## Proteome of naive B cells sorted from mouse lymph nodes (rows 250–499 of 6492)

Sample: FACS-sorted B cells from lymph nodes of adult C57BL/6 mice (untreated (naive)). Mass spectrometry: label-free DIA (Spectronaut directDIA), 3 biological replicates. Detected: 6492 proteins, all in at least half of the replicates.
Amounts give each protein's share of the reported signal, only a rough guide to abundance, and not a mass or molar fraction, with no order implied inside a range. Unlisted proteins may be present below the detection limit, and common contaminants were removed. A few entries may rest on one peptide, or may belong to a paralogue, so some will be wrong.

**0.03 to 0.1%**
  Acaa2
  Acadl
  Acat1
  Acin1
  Acly
  Actr3b
  Adh5
  Alyref
  Anxa5
  Ap1b1
  Api5
  Arhgap45
  Arhgef1
  Arpc5
  Atp5pd
  Atp5po
  Bank1
  Bin1
  Blvrb
  Cand1
  Canx
  Capza2
  Cct6a
  Cct7
  Cd22
  Chd4
  Cnn2
  Cnn3
  Cnp
  Copa
  Coro1c
  Coro7
  Cox4i1
  Cse1l
  Cybc1
  Cycs
  Dars1
  Dcps
  Ddb1
  Ddx1
  Ddx39b
  Ddx3x
  Dkc1
  Dnajc9
  Dnm2
  Dock8
  Dpp3
  Dpysl2
  Eef1d
  Eif3a
  Eif4a1
  Elmo1
  Eml4
  Ephx1
  Eprs1
  Erp29
  Etfa
  Fis1
  Fubp1
  Fus
  Ganab
  Gimap7
  Gnb2
  Gpd1l
  Gpd2
  Gpx1
  Grb2
  Gstp1
  H2-K1
  H2ac21
  Hadhb
  Hcfc1
  Hdgf
  Hmgn2
  Hnrnpa0
  Hnrnpab
  Hnrnpdl
  Hnrnpr
  Hnrnpul1
  Hsph1
  Ighd
  Immt
  Impa1
  Lasp1
  Map2k1
  Mecp2
  Mndal
  Ms4a1
  Mthfd1l
  Myl6
  Myo1c
  Myo1g
  Ndufs1
  Nsf
  Nsfl1c
  Nup210
  Ogdh
  P4hb
  Pa2g4
  Pabpc1
  Pdia4
  Pdia6
  Pebp1
  Pgam1
  Pgd
  Phb1
  Phgdh
  Plec
  Pnp
  Polr2a
  Ppib
  Ppp1cc
  Prdx2
  Prdx5
  Prdx6
  Prkcb
  Psma1
  Psma2
  Psma4
  Psma6
  Psma7
  Psmb1
  Psmb8
  Psmd2
  Psmd3
  Psme2
  Ptbp3
  Ptk2b
  Rab11b
  Rab8a
  Raly
  Rap1a
  Rbbp4
  Rbm14
  Rbm39
  Rcc1
  Rnf213
  Rnh1
  Rpl10
  Rpl10a
  Rpl11
  Rpl12
  Rpl13
  Rpl14
  Rpl17
  Rpl18a
  Rpl22
  Rpl23
  Rpl23a
  Rpl24
  Rpl26
  Rpl27
  Rpl28
  Rpl30
  Rpl4
  Rpl5
  Rpl7
  Rpl8
  Rplp2
  Rpn1
  Rpn2
  Rps14
  Rps15a
  Rps16
  Rps17
  Rps20
  Rps23
  Rps25
  Rps5
  Rps6
  Rps9
  Ruvbl2
  Sae1
  Sdha
  Serbp1
  Sf3a1
  Sf3b2
  Sh3kbp1
  Slc25a12
  Smarca5
  Smc1a
  Smc3
  Smchd1
  Snd1
  Snrpd1
  Snrpd2
  Snrpd3
  Sod1
  Sp100
  Sp110
  Sri
  Srrt
  Srsf2
  Srsf7
  Ssb
  Ssrp1
  Stat1
  Sumo3
  Sun2
  Supt16h
  Tap1
  Tap2
  Tapbp
  Tcea1
  Tmsb4x
  Tpm4
  Tpr
  Tra2b
  Tuba4a
  Tubb2a
  Tubb5
  Twf2
  U2af2
  Uba2
  Ube2i
  Ube2n
  Ubtf
  Uggt1
  Uqcrc1
  Uqcrc2
  Usp5
  Vasp
  Vdac1
  Xpo1
  Ywhae
  Ywhaq

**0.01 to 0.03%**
  Aldh9a1
  Arhgap25
  Arpc5l
  Bub3
  Crip1
  Dld
  Esd
  Fasn
  Hdac1
  Ilf3
  Lrpprc
  Mtco2
  Pak2
  Pdha1
  Ptges3
  Rab14
  Rpl31
  Rpl9
  Rps19
  Rtcb
  Septin1
  Srsf4
  Supt5h
  Vdac3